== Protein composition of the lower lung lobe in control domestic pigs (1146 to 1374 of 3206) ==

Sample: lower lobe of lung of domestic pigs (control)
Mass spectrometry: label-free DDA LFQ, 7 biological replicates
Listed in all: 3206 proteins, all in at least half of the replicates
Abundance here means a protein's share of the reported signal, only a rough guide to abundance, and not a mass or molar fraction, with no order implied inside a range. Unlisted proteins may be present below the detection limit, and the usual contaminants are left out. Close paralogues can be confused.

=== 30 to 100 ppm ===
ATP-binding cassette sub-family A member 3 (ABCA3) [XP_020942424.1]; 3-ketoacyl-CoA thiolase, mitochondrial (ACAA2) [NP_001161110.1]; Long-chain specific acyl-CoA dehydrogenase, mitochondrial (ACADL) [P79274]; Medium-chain specific acyl-CoA dehydrogenase, mitochondrial (ACADM) [P41367]; very long-chain specific acyl-CoA dehydrogenase, mitochondrial isoform X3 (ACADVL) [XP_005655336.1]; Low molecular weight phosphotyrosine protein phosphatase (ACP1) [P81693]; acetyl-coenzyme A synthetase 2-like, mitochondrial isoform X2 (ACSS1) [XP_001927148.3]; adenosine deaminase (ADA) [XP_020933637.1]; 1,2-dihydroxy-3-keto-5-methylthiopentene dioxygenase (ADI1) [NP_001230627.1]; adipocyte enhancer-binding protein 1 (AEBP1) [XP_003134934.1]; adenosylhomocysteinase 2 isoform X1 (AHCYL1) [XP_020944310.1]; aminoacyl tRNA synthase complex-interacting multifunctional protein 1 isoform X1 (AIMP1) [XP_020955928.1]; adenylate kinase 2, mitochondrial isoform X2 (AK2) [XP_020951502.1]; CD166 antigen isoform X2 (ALCAM) [XP_013837936.1]; ankyrin-1 (ANK1) [XP_020933972.1]; rabankyrin-5 isoform X1 (ANKFY1) [XP_013836683.2]; acidic leucine-rich nuclear phosphoprotein 32 family member E isoform X1 (ANP32E) [XP_020945578.1]; AP-1 complex subunit gamma-1 isoform X2 (AP1G1) [XP_003481845.1]; apolipoprotein A-II precursor (APOA2) [NP_001173223.1]; Aquaporin-1 (AQP1) [Q6PQZ1]; ADP-ribosylation factor 6 (ARF6) [Q007T5]; rho guanine nucleotide exchange factor 1 isoform X12 (ARHGEF1) [XP_020950119.1]; rho guanine nucleotide exchange factor 2 isoform X12 (ARHGEF2) [XP_020944132.1].
isoaspartyl peptidase/L-asparaginase isoform X1 (ASRGL1) [XP_003122673.2]; bleomycin hydrolase (BLMH) [XP_020923182.1]; biliverdin reductase A (BLVRA) [XP_020934310.1]; basic leucine zipper and W2 domain-containing protein 1 isoform X1 (BZW1) [XP_020930173.1]; Complement component C7 (C7) [Q9TUQ3]; specifically androgen-regulated gene protein (C9H1orf116) [XP_020918980.1]; Calcitonin gene-related peptide type 1 receptor (CALCRL) [Q8WN93]; adenylyl cyclase-associated protein 2 (CAP2) [XP_020955873.1]; caprin-1 (CAPRIN1) [XP_005661078.1]; calcium-regulated heat-stable protein 1 (CARHSP1) [XP_013851113.2]; CD5 antigen-like isoform X1 (CD5L) [XP_005663294.1]; CUGBP Elav-like family member 2 isoform X3 (CELF2) [XP_020919894.1]; complement factor I (CFI) [XP_013844801.1]; MICOS complex subunit MIC19 (CHCHD3) [NP_001231105.1]; chromodomain-helicase-DNA-binding protein 4 isoform X2 (CHD4) [XP_020948086.1]; C-type lectin domain family 14 member A (CLEC14A) [XP_005666250.1]; chloride intracellular channel protein 3 (CLIC3) [XP_020936903.1]; CAP-Gly domain-containing linker protein 1 isoform X1 (CLIP1) [XP_020928617.1]; clathrin light chain B isoform X4 (CLTB) [XP_020940092.1]; 2,3-cyclic-nucleotide 3-phosphodiesterase isoform X2 (CNP) [XP_020922651.1]; coatomer subunit zeta-1 isoform X2 (COPZ1) [XP_001927584.1]; carnitine O-palmitoyltransferase 2, mitochondrial precursor (CPT2) [NP_001233172.1]; crk-like protein (CRKL) [XP_003133042.1].
cystatin-C precursor (CST3) [NP_001038067.1]; C-terminal-binding protein 1 isoform X5 (CTBP1) [XP_020956533.1]; cytochrome b5 type B (CYB5B) [NP_001153064.1]; dystroglycan (DAG1) [XP_020924419.1]; DAZ-associated protein 1 isoform X2 (DAZAP1) [XP_005661445.1]; drebrin isoform X3 (DBN1) [XP_020940028.1]; m7GpppX diphosphatase (DCPS) [Q8MIZ3]; D-dopachrome decarboxylase (DDT) [NP_001230486.1]; ATP-dependent RNA helicase DDX19A (DDX19A) [XP_003126917.1]; Trans-1,2-dihydrobenzene-1,2-diol dehydrogenase (DHDH) [Q9TV69]; dnaJ homolog subfamily A member 2 (DNAJA2) [XP_003127042.1]; Deoxyribonuclease-2-alpha (DNASE2) [O62855]; dynamin-1-like protein isoform X8 (DNM1L) [XP_020947723.1]; dipeptidyl peptidase 3 isoform X3 (DPP3) [XP_020938452.1]; dipeptidyl peptidase 2 isoform X1 (DPP7) [XP_020936710.1]; dual specificity protein phosphatase 3 (DUSP3) [XP_003131408.3]; cytoplasmic dynein 1 light intermediate chain 1 (DYNC1LI1) [XP_020927201.1]; enoyl-CoA delta isomerase 1, mitochondrial (ECI1) [NP_001272902.1]; EGF-containing fibulin-like extracellular matrix protein 2 (EFEMP2) [XP_005660736.1]; eukaryotic translation initiation factor 3 subunit D (EIF3D) [NP_001231652.1]; eukaryotic translation initiation factor 3 subunit K isoform X2 (EIF3K) [XP_003127167.2]; eukaryotic translation initiation factor 4 gamma 2, partial (EIF4G2) [XP_020938978.1]; Ectonucleoside triphosphate diphosphohydrolase 1 (ENTPD1) [Q9MYU4].
protein 4.1 isoform X1 (EPB41) [XP_020951347.1]; epidermal growth factor receptor substrate 15 isoform X1 (EPS15) [XP_005665495.1]; endoplasmic reticulum aminopeptidase 1 (ERAP1) [XP_020941055.1]; erlin-2 isoform X2 (ERLIN2) [XP_020930230.1]; fumarylacetoacetase (FAH) [XP_003356696.1]; protein FAM111A (FAM111A) [XP_020940361.1]; constitutive coactivator of PPAR-gamma-like protein 1 isoform X2 (FAM120A) [XP_020943837.1]; phenylalanine--tRNA ligase alpha subunit isoform X2 (FARSA) [XP_003123385.1]; peptidyl-prolyl cis-trans isomerase FKBP2 isoform X2 (FKBP2) [XP_005660807.1]; ras GTPase-activating protein-binding protein 1 isoform X1 (G3BP1) [XP_020932208.1]; beta-galactosidase (GLB1) [XP_020927212.1]; Golgi apparatus protein 1 (GLG1) [XP_005664408.2]; Golgi-associated plant pathogenesis-related protein 1 (GLIPR2) [XP_003122046.1]; mannose-1-phosphate guanyltransferase beta (GMPPB) [NP_001231470.1]; Guanine nucleotide-binding protein G(q) subunit alpha (GNAQ) [Q2PKF4]; glucosamine-6-phosphate isomerase 1 (GNPDA1) [NP_001231022.1]; glutathione peroxidase 3 precursor (GPX3) [NP_001108627.1]; eukaryotic peptide chain release factor GTP-binding subunit ERF3A isoform X2 (GSPT1) [XP_020942250.1]; host cell factor 1 (HCFC1) [XP_003135533.2]; histone deacetylase 1 (HDAC1) [XP_013854570.2]; hepatoma-derived growth factor-related protein 3 isoform X1 (HDGFL3) [XP_020954540.1]; histidine triad nucleotide-binding protein 2, mitochondrial isoform X2 (HINT2) [XP_005660263.1]; huntingtin-interacting protein 1-related protein (HIP1R) [XP_001925858.3].
heterogeneous nuclear ribonucleoprotein D-like isoform X2 (HNRNPDL) [XP_020957538.1]; heterogeneous nuclear ribonucleoprotein H2 (HNRNPH2) [XP_020935324.1]; Homeodomain-only protein (HOPX) [Q8MJD6]; corticosteroid 11-beta-dehydrogenase isozyme 1 isoform 2 (HSD11B1) [NP_001335890.1]; isoleucine--tRNA ligase, cytoplasmic isoform X1 (IARS1) [XP_020942644.1]; importin-7 isoform X1 (IPO7) [XP_013834519.2]; integrin alpha-5 (ITGA5) [XP_001925287.3]; isovaleryl-CoA dehydrogenase, mitochondrial (IVD) [NP_001161107.1]; KN motif and ankyrin repeat domain-containing protein 3 isoform X1 (KANK3) [XP_003123210.1]; sickle tail protein homolog (KIAA1217) [XP_020919888.1]; kinesin light chain 1 isoform X4 (KLC1) [XP_020937195.1]; GTPase KRas isoform X2 (KRAS) [XP_005653209.1]; kynurenine--oxoglutarate transaminase 3 isoform X4 (KYAT3) [XP_020945990.1]; laminin subunit alpha-3 isoform X1 (LAMA3) [XP_003482090.3]; galectin-3-binding protein (LGALS3BP) [XP_020922175.1]; lysosomal acid lipase/cholesteryl ester hydrolase isoform X2 (LIPA) [XP_020927441.1]; leiomodin-1 (LMOD1) [XP_020920183.1]; KDEL motif-containing protein 2 isoform X9 (LOC100512977) [XP_003129882.1]; fumarylacetoacetate hydrolase domain-containing protein 2 (LOC100522130) [XP_005662358.1]; cytochrome b-c1 complex subunit Rieske, mitochondrial (LOC100522678) [XP_003127050.1]; cytochrome P450 2B4-like isoform X1 (LOC102165015) [XP_020950071.1]; uncharacterized protein LOC110258822 (LOC110258822) [XP_020937730.1]; glutathione S-transferase Mu 1-like isoform X2 (LOC110260348) [XP_020945718.1].
lanosterol synthase (LSS) [XP_020938159.1]; Lysozyme C-2 (LYZ) [P12068]; lysosomal alpha-mannosidase isoform X2 (MAN2B1) [XP_003123362.2]; mesencephalic astrocyte-derived neurotrophic factor precursor (MANF) [NP_001231584.1]; microtubule-associated protein 1B isoform X1 (MAP1B) [XP_003134080.1]; macrophage receptor MARCO (MARCO) [NP_001243295.1]; methionine--tRNA ligase, cytoplasmic isoform X2 (MARS1) [XP_020947526.1]; methionine adenosyltransferase 2 subunit beta isoform X1 (MAT2B) [XP_020932184.1]; muscleblind-like protein 1 isoform X1 (MBNL1) [XP_005669987.1]; NAD-dependent malic enzyme, mitochondrial (ME2) [XP_020948951.1]; malectin (MLEC) [XP_001928729.1]; macrophage mannose receptor 1 precursor (MRC1) [NP_001242898.1]; sialic acid synthase (NANS) [NP_001172068.1]; neutrophil cytosol factor 2 (NCF2) [NP_001116614.1]; protein NDRG2 isoform X2 (NDRG2) [XP_020954051.1]; cytochrome c oxidase subunit NDUFA4 (NDUFA4) [NP_001090937.1]; NADH dehydrogenase flavoprotein 1, mitochondrial (NDUFV1) [XP_003122486.1]; protein NipSnap homolog 2 (NIPSNAP2) [XP_020942022.1]; nucleoside diphosphate kinase A isoform X1 (NME1) [XP_005668988.1]; nuclear pore complex protein Nup153 isoform X4 (NUP153) [XP_013832911.1]; olfactomedin-like protein 3 isoform X2 (OLFML3) [XP_020945682.1]; platelet-activating factor acetylhydrolase IB subunit gamma isoform X1 (PAFAH1B3) [XP_003127220.1]; poly polymerase 1 (PARP1) [XP_003357689.2].
proliferating cell nuclear antigen (PCNA) [NP_001278854.1]; programmed cell death protein 10 isoform X1 (PDCD10) [XP_020923939.1]; programmed cell death protein 5 (PDCD5) [XP_005655861.2]; PDZ and LIM domain protein 3 (PDLIM3) [Q6QGC0]; plasmalemma vesicle-associated protein (PLVAP) [XP_020939219.1]; Antibacterial peptide PMAP-23 (PMAP23) [P49930]; serine/threonine-protein phosphatase 2B catalytic subunit alpha isoform isoform X4 (PPP3CA) [XP_020956132.1]; lysosomal Pro-X carboxypeptidase (PRCP) [XP_020918233.1]; protein kinase C delta type isoform X3 (PRKCD) [XP_020924625.1]; cGMP-dependent protein kinase 1 (PRKG1) [NP_001038039.1]; proteasome subunit beta type-2 (PSMB2) [XP_020951579.1]; 26S proteasome non-ATPase regulatory subunit 9 (PSMD9) [XP_003132922.1]; focal adhesion kinase 1 isoform X21 (PTK2) [XP_020944500.1]; serine/threonine-protein phosphatase 2A activator isoform X1 (PTPA) [XP_001926112.3]; transcriptional activator protein Pur-alpha (PURA) [XP_013850661.1]; KH domain-containing RNA-binding protein QKI (QKI) [Q5W9D5]; ras-related protein Rab-10 (RAB10) [NP_001229989.1]; ras-interacting protein 1 (RASIP1) [XP_003127329.3]; RNA-binding protein 4 isoform X1 (RBM4) [XP_020932475.1]; protein RCC2 (RCC2) [XP_020951089.1]; reticulocalbin-3 (RCN3) [XP_013854105.1]; Large ribosomal subunit protein uL16 (RPL10) [Q29195]; Large ribosomal subunit protein uL5 (RPL11) [Q29205].
60S ribosomal protein L13 (RPL13) [NP_001230274.1]; Large ribosomal subunit protein uL14 (RPL23) [P62831]; 60S ribosomal protein L23a (RPL23A) [XP_003131820.1]; Large ribosomal subunit protein eL27 (RPL27) [A1XQU5]; Large ribosomal subunit protein uL3 (RPL3) [Q29293]; 60S ribosomal protein L4 (RPL4) [XP_005659919.2]; 60S ribosomal protein L7a (RPL7A) [XP_020926795.1]; 40S ribosomal protein S10 isoform X1 (RPS10) [XP_005665953.2]; 40S ribosomal protein S11 (RPS11) [NP_001230999.1]; 40S ribosomal protein S8 (RPS8) [XP_003128108.1]; reticulon-3 (RTN3) [XP_020938562.1]; SUMO-activating enzyme subunit 1 isoform X1 (SAE1) [XP_003127291.1]; scaffold attachment factor B1 isoform X2 (SAFB) [XP_020939683.1]; Succinate dehydrogenase [ubiquinone] iron-sulfur subunit, mitochondrial (SDHB) [Q007T0]; protein transport protein Sec24C isoform X2 (SEC24C) [XP_003483550.1]; septin-10 isoform X1 (SEPTIN10) [XP_020942748.1]; septin-4 isoform X4 (SEPTIN4) [XP_005669039.1]; heparin cofactor 2 (SERPIND1) [XP_001929601.1]; splicing factor 1 (SF1) [XP_003122635.3]; endophilin-B2 isoform X11 (SH3GLB2) [XP_001928957.1]; SLA class II histocompatibility antigen, DQ haplotype D alpha chain precursor (SLA-DQA1) [NP_001123696.1]; mitochondrial 2-oxoglutarate/malate carrier protein isoform X1 (SLC25A11) [XP_020923425.1]; SWI/SNF complex subunit SMARCC2 isoform X11 (SMARCC2) [XP_020948512.1].
synaptosomal-associated protein 23 isoform X2 (SNAP23) [XP_020925800.1]; U1 small nuclear ribonucleoprotein A (SNRPA) [Q06AA4]; small nuclear ribonucleoprotein Sm D2 (SNRPD2) [NP_001230582.1]; small nuclear ribonucleoprotein Sm D3 isoform X1 (SNRPD3) [XP_013838560.1]; beta-1-syntrophin (SNTB1) [XP_020944640.1]; sorting nexin-5 isoform X1 (SNX5) [XP_020933989.1]; sorting nexin-9 isoform X2 (SNX9) [XP_003353219.1]; proto-oncogene tyrosine-protein kinase Src isoform X1 (SRC) [XP_020933630.1]; signal recognition particle subunit SRP72 (SRP72) [XP_020956195.1]; stomatin-like protein 2, mitochondrial (STOML2) [XP_013841770.2]; dolichyl-diphosphooligosaccharide--protein glycosyltransferase subunit STT3A isoform X1 (STT3A) [XP_013834996.1]; FACT complex subunit SPT16 isoform X2 (SUPT16H) [XP_001929215.3]; switch-associated protein 70 (SWAP70) [XP_003123029.2]; antigen peptide transporter 1 isoform X1 (TAP1) [XP_020954029.1]; antigen peptide transporter 2 (TAP2) [NP_001193370.1]; transcription elongation factor A protein 1 (TCEA1) [NP_001230609.1]; very-long-chain enoyl-CoA reductase isoform X2 (TECR) [XP_020939350.1]; tight junction protein ZO-2 isoform X6 (TJP2) [XP_020926625.1]; triokinase/FMN cyclase (TKFC) [XP_020938600.1]; transmembrane emp24 domain-containing protein 7 precursor (TMED7) [NP_001189469.1]; transmembrane emp24 domain-containing protein 9 (TMED9) [XP_003123722.1]; tropomodulin-1 (TMOD1) [XP_020922018.1]; transmembrane and TPR repeat-containing protein 3 (TMTC3) [XP_020948438.1].
DNA topoisomerase 2-beta (TOP2B) [NP_001245315.1]; tumor protein D54 isoform X4 (TPD52L2) [XP_020933264.1]; tripeptidyl-peptidase 1 isoform X2 (TPP1) [XP_013844908.1]; tripeptidyl-peptidase 2 isoform X7 (TPP2) [XP_020921548.1]; tubulin alpha-4A chain (TUBA4A) [XP_001928370.3]; twinfilin-1 (TWF1) [XP_005664212.1]; splicing factor U2AF 35 kDa subunit isoform X1 (U2AF1) [XP_020926707.1]; SUMO-activating enzyme subunit 2 (UBA2) [XP_020953198.1]; E3 ubiquitin-protein ligase UBR4 (UBR4) [XP_020951123.1]; ubiquitin-fold modifier 1 isoform X2 (UFM1) [XP_020920924.1]; uridine 5-monophosphate synthase (UMPS) [XP_020926912.1]; protein unc-45 homolog A isoform X2 (UNC45A) [XP_005653559.1]; ubiquinol-cytochrome c reductase binding protein (UQCRB) [NP_001172101.1]; ubiquitin carboxyl-terminal hydrolase 14 isoform X2 (USP14) [XP_020951820.1]; ubiquitin carboxyl-terminal hydrolase 7 isoform X1 (USP7) [XP_020941234.1]; probable ubiquitin carboxyl-terminal hydrolase FAF-X isoform X4 (USP9X) [XP_020935811.1]; vesicle-associated membrane protein-associated protein A isoform X2 (VAPA) [XP_020951713.1]; Non-selective voltage-gated ion channel VDAC3 (VDAC3) [Q29380]; vacuolar protein sorting-associated protein 13C isoform X2 (VPS13C) [XP_020950024.1]; wiskott-Aldrich syndrome protein family member 2 isoform X1 (WASF2) [XP_020948971.1]; transcriptional coactivator YAP1 (YAP1) [XP_020918365.1]; zinc finger protein 185 isoform X1 (ZNF185) [XP_013841948.1].